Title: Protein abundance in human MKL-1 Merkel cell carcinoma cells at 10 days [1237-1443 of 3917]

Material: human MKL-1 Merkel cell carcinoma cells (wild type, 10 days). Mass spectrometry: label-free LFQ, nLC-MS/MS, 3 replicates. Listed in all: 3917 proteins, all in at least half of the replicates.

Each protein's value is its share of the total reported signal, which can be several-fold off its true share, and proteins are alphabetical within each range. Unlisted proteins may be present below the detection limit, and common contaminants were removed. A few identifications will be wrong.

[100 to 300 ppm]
Gene,Accession
ACOT7,O00154
ACSL6,Q9UKU0
AK3,Q9UIJ7
ANXA11,P50995
AP2A2,O94973
ARL3,P36405
ARL6IP5,O75915
ATP6V1C1,P21283
BAX,Q07812
BUD31,P41223
CAB39,Q9Y376
CAPRIN1,Q14444
CCDC51,Q96ER9
CHID1,Q9BWS9
CISD2,Q8N5K1
CLPB,Q9H078
CMTR1,Q8N1G2
COPS5,Q92905
CPSF3,Q9UKF6
CUL5,Q93034
DCAKD,Q8WVC6
DHRS7,Q9Y394
DNAJA3,Q96EY1
DNAJC8,O75937
ECPAS,Q5VYK3
EIF3G,O75821
EIF3K,Q9UBQ5
ELAC2,Q9BQ52
ESYT2,A0FGR8
FLNC,Q14315
FUBP3,Q96I24
GLRX3,O76003
GMDS,O60547
GNL3,Q9BVP2
GPHN,Q9NQX3
GTF3C1,Q12789
HIBADH,P31937
HMGCS1,Q01581
HNRNPH2,P55795
HNRNPLL,Q8WVV9
ITGB1,P05556
LSM3,P62310
MTDH,Q86UE4
NCAPG2,Q86XI2
NCLN,Q969V3
NDUFA13,Q9P0J0
NLN,Q9BYT8
NUP153,P49790
PADI2,Q9Y2J8
PBRM1,Q86U86
PDXK,O00764
PIN1,Q13526
PLAA,Q9Y263
PPID,Q08752
PPP1CA,P62136
PRKAR2A,P13861
PSMD14,O00487
PTGR1,Q14914
QNG1,Q5T6V5
RAB18,Q9NP72
RAB21,Q9UL25
RBM26,Q5T8P6
RPL22L1,Q6P5R6
SEPHS1,P49903
SLC7A1,P30825
SLIRP,Q9GZT3
SNRPF,P62306
SON,P18583
SPR,P35270
SRI,P30626
SRSF5,Q13243
SRSF9,Q13242
SSR4,P51571
STAT3,P40763
SUCLG1,P53597
SUN1,O94901
TBL1XR1,Q9BZK7
TCOF1,Q13428
TFAP2A,P05549
TFG,Q92734
THYN1,Q9P016
TIMM13,Q9Y5L4
TUBG1/TUBG2,P23258
VPS26A,O75436
WDR82,Q6UXN9
ZW10,O43264

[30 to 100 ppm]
Gene,Protein id
ADNP,Q9H2P0
AGO2,Q9UKV8
AGPS,O00116
AHNAK,Q09666
ANKFY1,Q9P2R3
AP1M1,Q9BXS5
ATP2B4,P23634
ATP5PF,P18859
ATP6V1E1,P36543
BAG6,P46379
BPNT1,O95861
CAPNS1,P04632
CARS2,Q9HA77
CDK5RAP3,Q96JB5
CHAMP1,Q96JM3
CHCHD2/CHCHD2P9,Q9Y6H1
CHMP4B,Q9H444
CMPK1,P30085
COASY,Q13057
COPE,O14579
CPPED1,Q9BRF8
CPSF2,Q9P2I0
CRNKL1,Q9BZJ0
CTPS2,Q9NRF8
DACH1,Q9UI36
DDX27,Q96GQ7
DNAAF10,Q96MX6
DNPH1,O43598
EFL1,Q7Z2Z2
EIF2B5,Q13144
EIF3H,O15372
ENPP4,Q9Y6X5
EPB41,P11171
FAF1,Q9UNN5
FAF2,Q96CS3
FLOT1,O75955
GAA,P10253
GGCT,O75223
GNAI2,P04899
GTF3C4,Q9UKN8
HEATR1,Q9H583
HIBCH,Q6NVY1
INSM1,Q01101
IST1,P53990
ITPA,Q9BY32
KIFC1,Q9BW19
LAMTOR1,Q6IAA8
LDB3,O75112
LIG1,P18858
LPCAT1,Q8NF37
LSM2,Q9Y333
LSM7,Q9UK45
LUC7L,Q9NQ29
M6PR,P20645
MESD,Q14696
METAP2,P50579
MIA3,Q5JRA6
MLEC,Q14165
MPDU1,O75352
MYG1,Q9HB07
NAA10,P41227
NAA50,Q9GZZ1
NELFCD,Q8IXH7
NOP2,P46087
NUP214,P35658
PDCD4,Q53EL6
PFDN5,Q99471
PGAM5,Q96HS1
PGM2,Q96G03
PLBD2,Q8NHP8
PLRG1,O43660
PNPT1,Q8TCS8
PODXL,O00592
PPM1E,Q8WY54
PPP6R3,Q5H9R7
PSMF1,Q92530
RANBP3,Q9H6Z4
RCC1,P18754
RCOR1,Q9UKL0
RHOG,P84095
RHOT1,Q8IXI2
RPE,Q96AT9
RPP30,P78346
RPS15,P62841
RTCA,O00442
SCAF4,O95104
SCAMP1,O15126
SCRIB,Q14160
SH3BGRL3,Q9H299
SHTN1,A0MZ66
SLC25A12,O75746
SLC25A22,Q9H936
SMARCD2,Q92925
SNRPC,P09234
SNW1,Q13573
SNX1,Q13596
SNX5,Q9Y5X3
SORD,Q00796
STK24,Q9Y6E0
SUGT1,Q9Y2Z0
TASOR2,Q5VWN6
TBCB,Q99426
TBCC,Q15814
TM9SF3,Q9HD45
TMED2,Q15363
TMEM109,Q9BVC6
TMEM43,Q9BTV4
TOLLIP,Q9H0E2
TPT1,P13693
TWF1,Q12792
UBLCP1,Q8WVY7
UCHL3,P15374
UHRF1,Q96T88
UQCRB,P14927
USP15,Q9Y4E8
VAC14,Q08AM6
VAT1,Q99536
WDHD1,O75717
WRNIP1,Q96S55
XAB2,Q9HCS7
ZFR,Q96KR1